## SNRNP40 (Small nuclear ribonucleoprotein U5 subunit 40), Equus caballus [F7E1N4]

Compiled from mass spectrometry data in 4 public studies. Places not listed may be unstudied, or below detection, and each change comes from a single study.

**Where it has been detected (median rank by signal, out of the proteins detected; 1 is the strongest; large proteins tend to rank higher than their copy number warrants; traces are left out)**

  superficial digital flexor tendon: rank 1300 of 4600 (1 study)
  common digital extensor tendon: rank 1300 of 3800 (1 study)
  deep digital flexor tendon: rank 1500 of 3900 (1 study)
  myofibroblasts: rank 1500 of 3200 (1 study)
  articular cartilage: rank 1900 of 3000 (1 study)
  right ventricle: rank 3100 of 4600 (1 study)
  right atrium: rank 3100 of 4800 (1 study)
  left ventricle: rank 3100 of 4500 (1 study)
  left atrium: rank 3100 of 4500 (1 study)